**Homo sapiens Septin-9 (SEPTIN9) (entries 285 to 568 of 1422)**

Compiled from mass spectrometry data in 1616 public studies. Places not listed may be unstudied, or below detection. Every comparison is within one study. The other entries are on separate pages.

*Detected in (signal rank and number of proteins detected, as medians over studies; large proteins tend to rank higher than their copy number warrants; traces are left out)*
- IMR-90 cells  rank 500 of 7500 (1 study)
- induced hepatocytes  rank 440 of 5900 (1 study)
- neural stem cells  rank 530 of 8400 (2 studies, 380 to 680)
- cerebellum  rank 360 of 3700 (5 studies, 280 to 650)
- hippocampus  rank 370 of 4100 (4 studies, 280 to 580)
- HPAC cells  rank 280 of 2400 (3 studies, 270 to 560)
- LP-1 cells  rank 520 of 8100 (1 study)
- iPSC-derived neural cells  rank 530 of 8300 (1 study)
- EBC-1 cells  rank 410 of 5000 (2 studies, 260 to 560)
- pancreatic cancer cell lines  rank 350 of 3500 (1 study)
- A549 cells (Homo sapiens with Influenza A virus)  rank 490 of 7100 (4 studies, 260 to 580)
- NCI-H2030 cells  rank 440 of 5600 (2 studies, 280 to 600)
- Ewing sarcoma cells  rank 500 of 7300 (1 study)
- CFPAC-1 cells  rank 280 of 2200 (2 studies, 270 to 280)
- SUIT-2.028 cells  rank 250 of 1700 (1 study)
- middle temporal gyrus  rank 340 of 3200 (1 study)
- ovarian tumor  rank 510 of 7300 (3 studies, 320 to 600)
- H1792 cells  rank 320 of 2900 (1 study)
- aortic smooth muscle cells  rank 430 of 5300 (1 study)
- colon cancer cells  rank 460 of 6100 (1 study)
- ovarian carcinoma  rank 390 of 4400 (1 study)
- Panc 10.05 cells  rank 440 of 5500 (1 study)
- B cells  rank 320 of 2900 (3 studies, 250 to 670)
- HUVEC-CS cells  rank 460 of 5900 (1 study)
- cytotrophoblast progenitor cells  rank 320 of 2900 (1 study)
- skin tumor  rank 480 of 6500 (1 study)
- MKN cells  rank 280 of 2200 (1 study)
- DLD-1 cells  rank 370 of 3800 (9 studies, middle half 300 to 400)
- synovial membrane  rank 500 of 7000 (1 study)
- lymphoblastoid cells  rank 360 of 3600 (2 studies, 210 to 510)
- bladder cancer cell lines  rank 420 of 4900 (1 study)
- Jurkat cells  rank 420 of 5000 (18 studies, middle half 340 to 610)
- limbal epithelial stem cells  rank 380 of 4100 (1 study)
- kidney tubules  rank 420 of 5000 (1 study)
- Huh7 cells (Homo sapiens with Severe acute respiratory syndrome coronavirus 2)  rank 460 of 5900 (2 studies, 300 to 630)
- synovial fibroblasts  rank 390 of 4100 (2 studies, 270 to 500)
- B-ALL cells  rank 260 of 1800 (1 study)
- monocyte-derived dendritic cells  rank 280 of 2100 (1 study)
- BT-474 cells  rank 470 of 5800 (4 studies, 350 to 630)
- MO3.13 cells  rank 270 of 2000 (3 studies, 180 to 340)
- LNCaP AI cells  rank 500 of 6700 (1 study)
- brainstem organoids  rank 340 of 3000 (1 study)
- SNU-387 cells  rank 490 of 6300 (2 studies, 330 to 650)
- lung tumor  rank 430 of 4700 (5 studies, 330 to 760)
- NUGC cells  rank 300 of 2200 (1 study)
- TT cells  rank 560 of 8100 (1 study)
- cultured adipocytes  rank 480 of 6000 (1 study)
- SGBS preadipocytes  rank 320 of 2600 (1 study)
- neuroblastoma cells  rank 330 of 2700 (2 studies, 210 to 440)
- H1299 cells  rank 540 of 7300 (3 studies, 420 to 660)
- MelJuSo cells  rank 450 of 5000 (2 studies, 260 to 630)
- 1321N1 cells  rank 660 of 11000 (1 study)
- HFF-1 cells (Homo sapiens with Monkeypox virus)  rank 350 of 3000 (1 study)
- A1847 cells  rank 420 of 4400 (1 study)
- iPSC-derived cardioids  rank 430 of 4600 (1 study)
- MNT-1 cells  rank 490 of 5800 (2 studies, 390 to 580)
- gastric cancer cell lines  rank 560 of 7500 (1 study)
- COR-L24 cells  rank 590 of 8500 (1 study)
- iris  rank 340 of 2800 (1 study)
- NCI-H1568 cells  rank 540 of 7200 (1 study)
- RPTEC/TERT1 cells  rank 370 of 3300 (2 studies, 310 to 430)
- embryonic stem cells  rank 540 of 7100 (6 studies, 210 to 810)
- SW620 cells  rank 460 of 5000 (6 studies, 320 to 850)
- telencephalic organoids  rank 500 of 5900 (1 study)
- RS4;11 cells  rank 490 of 5800 (1 study)
- SUIT-2 cells  rank 310 of 2300 (2 studies, 290 to 330)
- MCF10A cells  rank 440 of 4500 (10 studies, middle half 390 to 570)
- VL-17A cells  rank 510 of 6100 (1 study)
- breast cell lines  rank 320 of 2300 (1 study)
- SF188 cells  rank 340 of 2800 (1 study)
- OVCAR-3 cells  rank 560 of 7300 (3 studies, 540 to 2800)
- MDA-MB-231 cells  rank 420 of 4100 (40 studies, middle half 360 to 600)
- induced neurons  rank 500 of 5900 (5 studies, 420 to 600)
- OVSAHO cells  rank 460 of 5000 (1 study)
- fibroblastic foci  rank 290 of 2000 (2 studies, 240 to 340)
- U2OS cells  rank 450 of 4700 (19 studies, middle half 290 to 690)
- astrocytes  rank 420 of 4000 (3 studies, 300 to 610)
- ovarian clear cell carcinoma cells  rank 520 of 6100 (1 study)
- HEK293A cells  rank 440 of 4400 (1 study)
- glioblastoma  rank 380 of 3200 (7 studies, 170 to 820)
- A549 cells (Homo sapiens with Severe acute respiratory syndrome coronavirus 2)  rank 430 of 4100 (4 studies, 120 to 540)
- sensorimotor cortex  rank 380 of 3200 (1 study)
- THP-1 macrophages (Homo sapiens with Vaccinia virus)  rank 570 of 7200 (1 study)
- DU145 cells  rank 530 of 6200 (2 studies, 530 to 540)
- brain  rank 460 of 4700 (5 studies, 260 to 1200)
- iPSC-derived macrophages  rank 460 of 4500 (4 studies, 310 to 500)
- vestibular schwannoma  rank 160 of 530 (1 study)
- LN-229 cells  rank 300 of 2000 (2 studies, 260 to 350)
- myotubes  rank 340 of 2500 (3 studies, 110 to 520)
- Patu-T cells  rank 360 of 2800 (1 study)
- keratinocytes  rank 440 of 4100 (6 studies, 130 to 930)
- IGROV1 cells  rank 500 of 5200 (1 study)
- BE(2)-C cells  rank 520 of 5400 (2 studies, 470 to 570)
- HPAF-II cells  rank 370 of 2700 (3 studies, 310 to 390)
- A375 cells  rank 520 of 5400 (14 studies, middle half 440 to 710)
- kidney endothelial cells  rank 650 of 8500 (1 study)
- stem cell-derived cardiomyocyte aggregates  rank 440 of 4000 (1 study)
- KM12C cells  rank 580 of 6800 (1 study)
- MCF7 cells  rank 460 of 4100 (36 studies, middle half 350 to 820)
- hCMEC/D3 cells  rank 530 of 5500 (2 studies, 490 to 570)
- lung  rank 390 of 3100 (11 studies, middle half 290 to 470)
- Flp-In T-REx 293 cells  rank 650 of 8300 (1 study)
- retinal pigment epithelium  rank 600 of 7100 (1 study)
- lung endothelial cells  rank 660 of 8500 (1 study)
- MCF7-TR cells  rank 260 of 1300 (1 study)
- medulloblastoma  rank 630 of 7700 (2 studies, 440 to 820)
- PL45 cells  rank 360 of 2500 (1 study)
- Hs 766T cells  rank 350 of 2400 (2 studies, 310 to 400)
- pancreatic stroma  rank 330 of 2000 (1 study)
- H4 cells  rank 520 of 5100 (1 study)
- iPSC-derived endothelial cells  rank 600 of 6700 (1 study)
- HepAD38 cells  rank 490 of 4400 (1 study)
- iPSC-derived microglia  rank 510 of 4800 (4 studies, 410 to 790)
- NCI-H1975 cells  rank 550 of 5500 (2 studies, 360 to 730)
- SK-MEL-239 cells  rank 510 of 4700 (1 study)
- triple-negative breast cancer cells  rank 350 of 2300 (1 study)
- naive B cells  rank 320 of 1800 (1 study)
- glomerulus  rank 320 of 1800 (5 studies, 220 to 500)
- OPM-2 cells  rank 670 of 8100 (1 study)
- stem cell-derived islets  rank 510 of 4700 (1 study)
- cerebral organoids  rank 550 of 5400 (9 studies, middle half 440 to 700)
- SEM cells  rank 670 of 8100 (1 study)
- HAP1 cells  rank 620 of 7000 (12 studies, middle half 540 to 730)
- prostate cancer cells  rank 630 of 7100 (3 studies, 240 to 1300)
- iPSC-derived cardiomyocytes  rank 510 of 4600 (8 studies, middle half 390 to 670)
- intestinal epithelial cell monolayers  rank 560 of 5500 (1 study)
- glomeruli  rank 300 of 1600 (3 studies, 170 to 540)
- Kasumi-1 cells  rank 540 of 5000 (2 studies, 300 to 770)
- kidney organoids  rank 470 of 3800 (2 studies, 400 to 530)
- SD-1 cells  rank 570 of 5700 (1 study)
- NCH82 cells  rank 390 of 2600 (1 study)
- WM989-A6-G3 cells  rank 130 of 280 (1 study)
- melanoma tumor  rank 400 of 2700 (1 study)
- pancreatic tumor  rank 540 of 5100 (4 studies, 320 to 650)
- articular chondrocytes  rank 650 of 7200 (1 study)
- HMy2.C1R cells  rank 680 of 7700 (1 study)
- lung alveoli  rank 320 of 1700 (1 study)
- HPNE cells  rank 550 of 4900 (1 study)
- high-grade glioma  rank 460 of 3500 (2 studies, 390 to 530)
- Huh7 cells  rank 630 of 6500 (14 studies, middle half 420 to 980)
- prefrontal cortex  rank 320 of 1600 (3 studies, 300 to 410)
- NIH:OVCAR-3 cells  rank 560 of 4900 (1 study)
- nasal epithelium ALI culture  rank 520 of 4300 (1 study)
- iPSC-derived neurons  rank 650 of 6800 (6 studies, 230 to 980)
- skeletal muscle myotubes  rank 470 of 3400 (2 studies, 460 to 470)
- 2102Ep cells  rank 450 of 3200 (1 study)
- white matter  rank 360 of 2000 (6 studies, 160 to 600)
- KGN cells  rank 520 of 4100 (3 studies, 200 to 620)
- cardiac endothelial cells  rank 740 of 8400 (1 study)
- cervical squamous cell carcinoma cells  rank 640 of 6300 (1 study)
- prostate cancer organoids  rank 680 of 7100 (1 study)
- IMR-32 cells  rank 460 of 3200 (1 study)
- iPSC-derived astrocytes  rank 670 of 6800 (4 studies, 140 to 900)
- cartilage chondrocytes  rank 460 of 3100 (1 study)
- BLM cells  rank 720 of 7700 (1 study)
- ileum  rank 490 of 3500 (1 study)
- HMC3 cells  rank 740 of 8100 (2 studies, 490 to 990)
- skin  rank 460 of 3200 (12 studies, middle half 400 to 710)
- pancreatic cancer cells  rank 650 of 6300 (3 studies, 310 to 710)
- QBI-293 cells  rank 690 of 7000 (1 study)
- BT-20 cells  rank 640 of 6000 (2 studies, 370 to 920)
- colon organoids  rank 610 of 5400 (2 studies, 330 to 890)
- nasal epithelium ALI culture (Homo sapiens with Severe acute respiratory syndrome coronavirus 2)  rank 540 of 4300 (1 study)
- trophectoderm-like cells  rank 770 of 8600 (1 study)
- amygdala  rank 340 of 1700 (1 study)
- olfactory mucosa  rank 480 of 3300 (1 study)
- pancreatic β-like cell spheroids  rank 400 of 2400 (1 study)
- Ishikawa cells  rank 610 of 5400 (2 studies, 400 to 820)
- hippocampal graft (Homo sapiens with Mus musculus)  rank 730 of 7600 (1 study)
- Burkitt lymphoma tumor  rank 580 of 4900 (1 study)
- A2780 cells  rank 660 of 6100 (4 studies, 420 to 790)
- nasal mucosa  rank 410 of 2400 (2 studies, 340 to 490)
- SK-N-BE(2)-C cells  rank 580 of 4700 (1 study)
- thyroid gland  rank 540 of 4000 (3 studies, 290 to 690)
- breast tumor  rank 480 of 3200 (9 studies, middle half 410 to 620)
- bone marrow mesenchymal progenitor cells  rank 500 of 3500 (1 study)
- LM2 cells  rank 730 of 7400 (1 study)
- motor cortex  rank 470 of 3000 (1 study)
- BT-549 cells  rank 660 of 5900 (4 studies, 480 to 920)
- HepG2 cells  rank 650 of 5700 (18 studies, middle half 450 to 830)
- D283 Med cells  rank 840 of 9600 (1 study)
- substantia nigra  rank 600 of 4800 (3 studies, 490 to 1000)
- A431 cells  rank 680 of 6200 (4 studies, 500 to 980)
- oral squamous cell carcinoma  rank 580 of 4600 (1 study)
- KG-1 cells  rank 670 of 6000 (1 study)
- valve interstitial cells  rank 760 of 7600 (1 study)
- prostate tumor xenograft  rank 340 of 1500 (1 study)
- mobilized peripheral blood CD34+ cells  rank 800 of 8300 (1 study)
- microglia  rank 740 of 7200 (1 study)
- SW48 cells  rank 510 of 3400 (1 study)
- iPSC-derived cortical neurons  rank 650 of 5500 (2 studies, 590 to 720)
- craniopharyngioma  rank 530 of 3600 (1 study)
- small airway  rank 460 of 2600 (1 study)
- C1R cells  rank 420 of 2200 (1 study)
- WPMY-1 cells  rank 490 of 3100 (1 study)
- DKFZ-BT66 cells  rank 680 of 5700 (1 study)
- KM12SM cells  rank 730 of 6700 (1 study)
- MIA PaCa-2 cells  rank 640 of 5100 (13 studies, middle half 410 to 810)
- pluripotent stem cells  rank 670 of 5600 (1 study)
- pancreatic ductal adenocarcinoma xenograft (Homo sapiens with Mus musculus)  rank 480 of 2800 (1 study)
- RC-K8 cells  rank 800 of 7800 (1 study)
- ChiPS4 cells  rank 560 of 3900 (1 study)
- differentiated neurons  rank 520 of 3200 (1 study)
- adrenal gland  rank 730 of 6300 (3 studies, 600 to 1100)
- epithelium overlying fibroblastic foci  rank 460 of 2500 (1 study)
- colon  rank 550 of 3600 (8 studies, middle half 400 to 660)
- QH cells  rank 550 of 3500 (1 study)
- colorectal cancer organoids  rank 620 of 4600 (4 studies, 350 to 1200)
- mammary xenograft tumor (Homo sapiens with Mus musculus)  rank 830 of 8100 (1 study)
- HGEK-16 gingival keratinocytes  rank 510 of 3100 (1 study)
- SK-HEP-1 cells  rank 560 of 3600 (1 study)
- medulla oblongata  rank 500 of 2900 (1 study)
- mature monocyte-derived dendritic cells (Homo sapiens with human herpesvirus 1)  rank 570 of 3800 (1 study)
- brain organoids (Homo sapiens with Oropouche virus)  rank 670 of 5200 (1 study)
- liver endothelial cells  rank 860 of 8400 (1 study)
- mature monocyte-derived dendritic cells (Homo sapiens with human herpesvirus 2)  rank 580 of 3800 (1 study)
- SW1463 cells  rank 860 of 8600 (1 study)
- BPH1 cells  rank 370 of 1600 (1 study)
- MFM223 and MDA-MB-231 cells  rank 780 of 6900 (1 study)
- MDA-MB-436 cells  rank 380 of 1600 (1 study)
- colon mucosa  rank 570 of 3700 (4 studies, 460 to 690)
- Ramos cells  rank 630 of 4500 (5 studies, 460 to 660)
- 1411H cells  rank 430 of 2100 (1 study)
- pluripotent stem cell-derived neurons  rank 600 of 4100 (1 study)
- iPSC-derived neural stem cells (Homo sapiens with Zika virus)  rank 360 of 1500 (1 study)
- organotypic epidermis  rank 770 of 6700 (1 study)
- HCC1937 cells  rank 600 of 4100 (1 study)
- NCI-H1650 cells  rank 540 of 3300 (1 study)
- brain endothelial cells  rank 870 of 8500 (1 study)
- ovary  rank 570 of 3600 (2 studies, 240 to 890)
- pancreatic tumor epithelium  rank 530 of 3200 (1 study)
- A549-ACE2 cells (Homo sapiens with Severe acute respiratory syndrome coronavirus 2)  rank 710 of 5700 (3 studies, 180 to 920)
- MV4-11 cells  rank 780 of 6700 (5 studies, 570 to 1500)
- bronchoalveolar lavage fluid  rank 540 of 3300 (2 studies, 400 to 690)
- HSMM-C3 cells  rank 610 of 4100 (1 study)
- teratoma  rank 560 of 3400 (1 study)
- granulosa cells  rank 600 of 4000 (4 studies, 420 to 830)
- dentate gyrus  rank 660 of 4900 (1 study)
- SCC61 cells  rank 550 of 3300 (1 study)
- stem cell-derived cerebral organoids  rank 720 of 5600 (1 study)
- Merkel cell carcinoma xenograft tumor (Homo sapiens with Mus musculus)  rank 990 of 11000 (1 study)
- parietal cortex  rank 580 of 3700 (1 study)
- tonsil  rank 580 of 3600 (2 studies, 530 to 630)
- MM.1S cells  rank 710 of 5400 (7 studies, 490 to 1100)
- naive pluripotent stem cells  rank 640 of 4300 (1 study)
- HGEK-16 gingival keratinocytes (Homo sapiens with Aggregatibacter actinomycetemcomitans)  rank 560 of 3300 (1 study)
- paraganglioma  rank 570 of 3500 (1 study)
- adipose-derived stem cells  rank 540 of 3100 (1 study)
- AGS cells  rank 710 of 5300 (3 studies, 540 to 990)
- acute myeloid leukemia cells  rank 640 of 4300 (1 study)
- BeWo b30 cells  rank 620 of 4000 (1 study)
- SK-MEL-147 cells  rank 870 of 8000 (1 study)
- H4 neuroglioma cells  rank 580 of 3500 (1 study)
- GP2d cells  rank 770 of 6200 (1 study)
- A549-ACE2 cells  rank 740 of 5700 (3 studies, 200 to 850)
- ME-1 cells  rank 750 of 5800 (1 study)
- monocyte-derived macrophages  rank 610 of 3900 (10 studies, middle half 300 to 1000)
- pancreatic stellate cells  rank 500 of 2600 (2 studies, 220 to 790)
- monocytes  rank 530 of 2900 (4 studies, 480 to 740)
- iPS cells  rank 580 of 3400 (5 studies, 140 to 630)
- umbilical artery  rank 220 of 500 (1 study)
- monocyte-derived mature dendritic cells (Homo sapiens with Human alphaherpesvirus 1)  rank 620 of 3900 (1 study)
- differentiated SH-SY5Y cells  rank 360 of 1300 (1 study)
- UM-UC-3 cells  rank 640 of 4100 (2 studies, 520 to 770)
- iPSC-derived cardiomyocyte differentiation culture  rank 660 of 4400 (1 study)
- HaCaT cells  rank 470 of 2200 (10 studies, middle half 350 to 650)
- colorectal tumor  rank 640 of 4000 (5 studies, 510 to 1000)
- EOL-1 cells  rank 770 of 5900 (1 study)
- mature scar  rank 380 of 1400 (1 study)
- EA.hy926 cells  rank 890 of 7900 (2 studies, 660 to 1100)
- endometrial stromal cells  rank 360 of 1300 (1 study)
- Caco-2 cells  rank 680 of 4500 (7 studies, 280 to 1200)
- intestinal organoid monolayers (Homo sapiens with microbial community)  rank 820 of 6300 (1 study)
- liver metastasis  rank 860 of 7000 (1 study)
- aortic endothelial cells  rank 810 of 6100 (2 studies, 760 to 850)
- RH36 cells  rank 670 of 4300 (1 study)
- SKM-1 cells  rank 800 of 6000 (1 study)
- lung airway cells  rank 400 of 1500 (1 study)
- peripheral blood leukemia cells  rank 780 of 5600 (3 studies, 710 to 1000)
- mature monocyte-derived dendritic cells  rank 640 of 3800 (1 study)
- monocyte-derived mature dendritic cells  rank 650 of 3900 (1 study)
- HEL cells  rank 770 of 5500 (1 study)
- NCM460 cells  rank 380 of 1300 (1 study)
- blood neutrophils  rank 640 of 3800 (9 studies, middle half 560 to 820)